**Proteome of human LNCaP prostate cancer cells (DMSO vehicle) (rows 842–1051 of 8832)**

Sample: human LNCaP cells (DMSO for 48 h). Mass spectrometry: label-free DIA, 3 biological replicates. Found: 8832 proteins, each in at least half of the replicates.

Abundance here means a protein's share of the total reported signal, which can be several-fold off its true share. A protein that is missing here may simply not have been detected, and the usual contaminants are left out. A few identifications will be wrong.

rank,gene name,protein id,description,amount (%)
842,SF3A1,Q15459,Splicing factor 3A subunit 1,0.027
843,HK1,P19367,Hexokinase-1,0.027
844,ALDH3A2,P51648,Aldehyde dehydrogenase family 3 member A2,0.027
845,PSMD3,O43242,26S proteasome non-ATPase regulatory subunit 3,0.027
846,SRP68,Q9UHB9,Signal recognition particle subunit SRP68,0.027
847,TARS2,Q9BW92,"Threonine--tRNA ligase, mitochondrial",0.027
848,HM13,Q8TCT9,Signal peptide peptidase,0.027
849,PSMA5,P28066,Proteasome subunit alpha type-5,0.027
850,CNPY2,Q9Y2B0,Protein canopy homolog 2,0.027
851,PYCR3,Q53H96,Pyrroline-5-carboxylate reductase 3,0.027
852,CD2AP,Q9Y5K6,CD2-associated protein,0.027
853,SMCHD1,A6NHR9,Structural maintenance of chromosomes flexible hinge domain-containing protein 1,0.027
854,TMX2,Q9Y320,Thioredoxin-related transmembrane protein 2,0.027
855,CTPS2,Q9NRF8,CTP synthase 2,0.027
856,GGH,Q92820,Gamma-glutamyl hydrolase,0.027
857,RSL1D1,O76021,Ribosomal L1 domain-containing protein 1,0.027
858,PMPCB,O75439,Mitochondrial-processing peptidase subunit beta,0.027
859,ENOPH1,Q9UHY7,Enolase-phosphatase E1,0.027
860,COX7C,P15954,"Cytochrome c oxidase subunit 7C, mitochondrial",0.027
861,RPL7L1,Q6DKI1,Ribosomal protein uL30-like,0.027
862,PRPF8,Q6P2Q9,Pre-mRNA-processing-splicing factor 8,0.027
863,FKBP3,Q00688,Peptidyl-prolyl cis-trans isomerase FKBP3,0.027
864,LSM4,Q9Y4Z0,U6 snRNA-associated Sm-like protein LSm4,0.027
865,SDF2L1,Q9HCN8,Stromal cell-derived factor 2-like protein 1,0.027
866,RRP12,Q5JTH9,RRP12-like protein,0.027
867,PIR,O00625,Pirin,0.027
868,EIF2S1,P05198,Eukaryotic translation initiation factor 2 subunit 1,0.027
869,YARS1,P54577,"Tyrosine--tRNA ligase, cytoplasmic",0.027
870,PAPSS1,O43252,Bifunctional 3'-phosphoadenosine 5'-phosphosulfate synthase 1,0.027
871,RBBP9,O75884,Serine hydrolase RBBP9,0.026
872,HUWE1,Q7Z6Z7,E3 ubiquitin-protein ligase HUWE1,0.026
873,AP2A1,O95782,AP-2 complex subunit alpha-1,0.026
874,CSNK2B,P67870,Casein kinase II subunit beta,0.026
875,SCARB2,Q14108,Lysosome membrane protein 2,0.026
876,DNAJA3,Q96EY1,"DnaJ homolog subfamily A member 3, mitochondrial",0.026
877,NDRG3,Q9UGV2,Protein NDRG3,0.026
878,AIMP1,Q12904,Aminoacyl tRNA synthase complex-interacting multifunctional protein 1,0.026
879,H2BC26,Q8N257,Histone H2B type 3-B,0.026
880,ACADSB,P45954,"Short/branched chain specific acyl-CoA dehydrogenase, mitochondrial",0.026
881,PSMA7,O14818,Proteasome subunit alpha type-7,0.026
882,TMEM109,Q9BVC6,Voltage-gated monoatomic cation channel TMEM109,0.026
883,BCCIP,Q9P287,BRCA2 and CDKN1A-interacting protein,0.026
884,PRPSAP2,O60256,Phosphoribosyl pyrophosphate synthase-associated protein 2,0.026
885,SNX2,O60749,Sorting nexin-2,0.026
886,CLUH,O75153,Clustered mitochondria protein homolog,0.026
887,CHORDC1,Q9UHD1,Cysteine and histidine-rich domain-containing protein 1,0.026
888,WDR75,Q8IWA0,WD repeat-containing protein 75,0.026
889,CSK,P41240,Tyrosine-protein kinase CSK,0.026
890,ME1,P48163,NADP-dependent malic enzyme,0.026
891,ACP1,P24666,Low molecular weight phosphotyrosine protein phosphatase,0.026
892,GNPDA1,P46926,Glucosamine-6-phosphate deaminase 1,0.026
893,SERBP1,Q8NC51,SERPINE1 mRNA-binding protein 1,0.026
894,GMPS,P49915,GMP synthase [glutamine-hydrolyzing],0.026
895,TOM1,O60784,Target of Myb1 membrane trafficking protein,0.026
896,VPS26A,O75436,Vacuolar protein sorting-associated protein 26A,0.026
897,PPIF,P30405,"Peptidyl-prolyl cis-trans isomerase F, mitochondrial",0.026
898,IGF2BP3,O00425,Insulin-like growth factor 2 mRNA-binding protein 3,0.026
899,STRAP,Q9Y3F4,Serine-threonine kinase receptor-associated protein,0.026
900,SSRP1,Q08945,FACT complex subunit SSRP1,0.026
901,ANK3,Q12955,Ankyrin-3,0.026
902,PSMB5,P28074,Proteasome subunit beta type-5,0.026
903,RPS15,P62841,Small ribosomal subunit protein uS19,0.026
904,RBM14,Q96PK6,RNA-binding protein 14,0.026
905,NSUN2,Q08J23,RNA cytosine C(5)-methyltransferase NSUN2,0.026
906,GLUD1,P00367,"Glutamate dehydrogenase 1, mitochondrial",0.026
907,ABCE1,P61221,ATP-binding cassette sub-family E member 1,0.026
908,ATP6V1G1,O75348,V-type proton ATPase subunit G 1,0.026
909,FAF2,Q96CS3,FAS-associated factor 2,0.026
910,UBE2K,P61086,Ubiquitin-conjugating enzyme E2 K,0.026
911,PAFAH1B1,P43034,Platelet-activating factor acetylhydrolase IB subunit beta,0.026
912,DHCR24,Q15392,Delta(24)-sterol reductase,0.025
913,PRDX4,Q13162,Peroxiredoxin-4,0.025
914,U2SURP,O15042,U2 snRNP-associated SURP motif-containing protein,0.025
915,API5,Q9BZZ5,Apoptosis inhibitor 5,0.025
916,BCL2L2,Q92843,Bcl-2-like protein 2,0.025
917,MDC1,Q14676,Mediator of DNA damage checkpoint protein 1,0.025
918,AFG3L2,Q9Y4W6,Mitochondrial inner membrane m-AAA protease component AFG3L2,0.025
919,COX5A,P20674,"Cytochrome c oxidase subunit 5A, mitochondrial",0.025
920,EPPK1,P58107,Epiplakin,0.025
921,EIF3M,Q7L2H7,Eukaryotic translation initiation factor 3 subunit M,0.025
922,CAD,P27708,Multifunctional protein CAD,0.025
923,MRPS18A,Q9NVS2,Large ribosomal subunit protein mL66,0.025
924,CEPT1,Q9Y6K0,Choline/ethanolaminephosphotransferase 1,0.025
925,GNB2,P62879,Guanine nucleotide-binding protein G(I)/G(S)/G(T) subunit beta-2,0.025
926,SRP54,P61011,Signal recognition particle subunit SRP54,0.025
927,PDHX,O00330,"Pyruvate dehydrogenase protein X component, mitochondrial",0.025
928,MRPL47,Q9HD33,Large ribosomal subunit protein uL29m,0.025
929,NAXE,Q8NCW5,NAD(P)H-hydrate epimerase,0.025
930,DRG2,P55039,Developmentally-regulated GTP-binding protein 2,0.025
931,SLC25A13,Q9UJS0,"Electrogenic aspartate/glutamate antiporter SLC25A13, mitochondrial",0.025
932,CCDC47,Q96A33,PAT complex subunit CCDC47,0.025
933,CHID1,Q9BWS9,Chitinase domain-containing protein 1,0.025
934,PLEC,Q15149,Plectin,0.025
935,DPP7,Q9UHL4,Dipeptidyl peptidase 2,0.025
936,PPM1G,O15355,Protein phosphatase 1G,0.025
937,RAB2A,P61019,Ras-related protein Rab-2A,0.025
938,TOMM40,O96008,Mitochondrial import receptor subunit TOM40 homolog,0.025
939,UFM1,P61960,Ubiquitin-fold modifier 1,0.024
940,VPS4B,O75351,Vacuolar protein sorting-associated protein 4B,0.024
941,PPP6C,O00743,Serine/threonine-protein phosphatase 6 catalytic subunit,0.024
942,NSDHL,Q15738,"Sterol-4-alpha-carboxylate 3-dehydrogenase, decarboxylating",0.024
943,MRPL9,Q9BYD2,Large ribosomal subunit protein bL9m,0.024
944,GAA,P10253,Lysosomal alpha-glucosidase,0.024
945,NLN,Q9BYT8,"Neurolysin, mitochondrial",0.024
946,MAP4,P27816,Microtubule-associated protein 4,0.024
947,CDK1,P06493,Cyclin-dependent kinase 1,0.024
948,NAMPT,P43490,Nicotinamide phosphoribosyltransferase,0.024
949,SEC22B,O75396,Vesicle-trafficking protein SEC22b,0.024
950,ECPAS,Q5VYK3,Proteasome adapter and scaffold protein ECM29,0.024
951,RO60,P10155,RNA-binding protein RO60,0.024
952,SEC61A1,P61619,Protein transport protein Sec61 subunit alpha isoform 1,0.024
953,PPP2R2A,P63151,Serine/threonine-protein phosphatase 2A 55 kDa regulatory subunit B alpha isoform,0.024
954,DDX54,Q8TDD1,ATP-dependent RNA helicase DDX54,0.024
955,GTPBP4,Q9BZE4,GTP-binding protein 4,0.024
956,NDUFV1,P49821,"NADH dehydrogenase [ubiquinone] flavoprotein 1, mitochondrial",0.024
957,CAB39L,Q9H9S4,Calcium-binding protein 39-like,0.024
958,MRPL15,Q9P015,Large ribosomal subunit protein uL15m,0.024
959,EIF2A,Q9BY44,Eukaryotic translation initiation factor 2A,0.024
960,COPZ1,P61923,Coatomer subunit zeta-1,0.024
961,LCP1,P13796,Plastin-2,0.024
962,LRRC47,Q8N1G4,Leucine-rich repeat-containing protein 47,0.024
963,SUMF2,Q8NBJ7,Inactive C-alpha-formylglycine-generating enzyme 2,0.024
964,ITGB1,P05556,Integrin beta-1,0.024
965,NDUFB9,Q9Y6M9,NADH dehydrogenase [ubiquinone] 1 beta subcomplex subunit 9,0.024
966,NDUFS2,O75306,"NADH dehydrogenase [ubiquinone] iron-sulfur protein 2, mitochondrial",0.024
967,G3BP2,Q9UN86,Ras GTPase-activating protein-binding protein 2,0.024
968,TXNL1,O43396,Thioredoxin-like protein 1,0.024
969,MTCH2,Q9Y6C9,Mitochondrial carrier homolog 2,0.024
970,BPHL,Q86WA6,Serine hydrolase BPHL,0.024
971,HMGB3,O15347,High mobility group protein B3,0.024
972,GAR1,Q9NY12,H/ACA ribonucleoprotein complex subunit 1,0.024
973,DEK,P35659,Protein DEK,0.024
974,NUP93,Q8N1F7,Nuclear pore complex protein Nup93,0.024
975,PAK2,Q13177,Serine/threonine-protein kinase PAK 2,0.024
976,COX6B1,P14854,Cytochrome c oxidase subunit 6B1,0.024
977,SRI,P30626,Sorcin,0.024
978,MRPS27,Q92552,Small ribosomal subunit protein mS27,0.023
979,WARS1,P23381,"Tryptophan--tRNA ligase, cytoplasmic",0.023
980,HINT1,P49773,Adenosine 5'-monophosphoramidase HINT1,0.023
981,GFAP,K7EPT8,Glial fibrillary acidic protein,0.023
982,LSS,P48449,Lanosterol synthase,0.023
983,MBOAT7,Q96N66,Membrane-bound acylglycerophosphatidylinositol O-acyltransferase MBOAT7,0.023
984,MTREX,P42285,Exosome RNA helicase MTR4,0.023
985,AP2M1,Q96CW1,AP-2 complex subunit mu,0.023
986,IPO7,O95373,Importin-7,0.023
987,ALYREF,Q86V81,THO complex subunit 4,0.023
988,ATP5F1C,P36542,"ATP synthase F(1) complex subunit gamma, mitochondrial",0.023
989,NUP205,Q92621,Nuclear pore complex protein Nup205,0.023
990,BCLAF1,Q9NYF8,Bcl-2-associated transcription factor 1,0.023
991,PCYOX1,Q9UHG3,Prenylcysteine oxidase 1,0.023
992,ABCF3,Q9NUQ8,ATP-binding cassette sub-family F member 3,0.023
993,RPS17,P08708,Small ribosomal subunit protein eS17,0.023
994,C8orf82,Q6P1X6,UPF0598 protein C8orf82,0.023
995,RAB5C,P51148,Ras-related protein Rab-5C,0.023
996,H1-10,Q92522,Histone H1.10,0.023
997,TOLLIP,Q9H0E2,Toll-interacting protein,0.023
998,SNRPB/SNRPN,P14678,Small nuclear ribonucleoprotein-associated proteins B and B',0.023
999,GBA1,P04062,Lysosomal acid glucosylceramidase,0.023
1000,ADH5,P11766,Alcohol dehydrogenase class-3,0.023
1001,THRAP3,Q9Y2W1,Thyroid hormone receptor-associated protein 3,0.023
1002,MMAB,Q96EY8,Corrinoid adenosyltransferase MMAB,0.023
1003,CDK5,Q00535,Cyclin-dependent kinase 5,0.023
1004,IDH3B,O43837,"Isocitrate dehydrogenase [NAD] subunit beta, mitochondrial",0.023
1005,FTSJ3,Q8IY81,pre-rRNA 2'-O-ribose RNA methyltransferase FTSJ3,0.023
1006,XRN2,Q9H0D6,5'-3' exoribonuclease 2,0.023
1007,SLC44A1,Q8WWI5,Choline transporter-like protein 1,0.023
1008,PEPD,P12955,Xaa-Pro dipeptidase,0.023
1009,MYH10,P35580,Myosin-10,0.023
1010,TMOD3,Q9NYL9,Tropomodulin-3,0.023
1011,CORO1B,Q9BR76,Coronin-1B,0.023
1012,PRKAR2A,P13861,cAMP-dependent protein kinase type II-alpha regulatory subunit,0.023
1013,OSBP,P22059,Oxysterol-binding protein 1,0.023
1014,PNPT1,Q8TCS8,"Polyribonucleotide nucleotidyltransferase 1, mitochondrial",0.023
1015,PDCD6IP,Q8WUM4,Programmed cell death 6-interacting protein,0.023
1016,CLPX,O76031,"ATP-dependent clpX-like chaperone, mitochondrial",0.023
1017,NIF3L1,Q9GZT8,NIF3-like protein 1,0.023
1018,UFD1,Q92890,Ubiquitin recognition factor in ER-associated degradation protein 1,0.023
1019,UGGT1,Q9NYU2,UDP-glucose:glycoprotein glucosyltransferase 1,0.023
1020,USP5,P45974,Ubiquitin carboxyl-terminal hydrolase 5,0.023
1021,PFKM,P08237,"ATP-dependent 6-phosphofructokinase, muscle type",0.022
1022,DR1,Q01658,Protein Dr1,0.022
1023,AGK,Q53H12,"Acylglycerol kinase, mitochondrial",0.022
1024,RETSAT,Q6NUM9,"All-trans-retinol 13,14-reductase",0.022
1025,ATP5F1D,P30049,"ATP synthase F(1) complex subunit delta, mitochondrial",0.022
1026,MRPL23,Q16540,Large ribosomal subunit protein uL23m,0.022
1027,VAPB,O95292,Vesicle-associated membrane protein-associated protein B/C,0.022
1028,NDUFB6,O95139,NADH dehydrogenase [ubiquinone] 1 beta subcomplex subunit 6,0.022
1029,RTCB,Q9Y3I0,RNA-splicing ligase RtcB homolog,0.022
1030,PGM3,O95394,Phosphoacetylglucosamine mutase,0.022
1031,FDPS,P14324,Farnesyl pyrophosphate synthase,0.022
1032,EIF3G,O75821,Eukaryotic translation initiation factor 3 subunit G,0.022
1033,BCAP31,P51572,B-cell receptor-associated protein 31,0.022
1034,PAFAH1B3,Q15102,Platelet-activating factor acetylhydrolase IB subunit alpha1,0.022
1035,PDLIM1,O00151,PDZ and LIM domain protein 1,0.022
1036,RAD21,O60216,Double-strand-break repair protein rad21 homolog,0.022
1037,ASS1,P00966,Argininosuccinate synthase,0.022
1038,ELMOD2,Q8IZ81,ELMO domain-containing protein 2,0.022
1039,ARF4,P18085,ADP-ribosylation factor 4,0.022
1040,RRM1,P23921,Ribonucleoside-diphosphate reductase large subunit,0.022
1041,QARS1,P47897,Glutamine--tRNA ligase,0.022
1042,SNRNP200,O75643,U5 small nuclear ribonucleoprotein 200 kDa helicase,0.022
1043,PPP1CA,P62136,Serine/threonine-protein phosphatase PP1-alpha catalytic subunit,0.022
1044,NTPCR,Q9BSD7,Cancer-related nucleoside-triphosphatase,0.022
1045,OCIAD2,Q56VL3,OCIA domain-containing protein 2,0.022
1046,ARPC1A,Q92747,Actin-related protein 2/3 complex subunit 1A,0.022
1047,BTF3L4,Q96K17,Transcription factor BTF3 homolog 4,0.022
1048,HAT1,O14929,Histone acetyltransferase type B catalytic subunit,0.022
1049,DNASE2,O00115,Deoxyribonuclease-2-alpha,0.022
1050,SPCS3,P61009,Signal peptidase complex subunit 3,0.022
1051,FN1,P02751,Fibronectin,0.022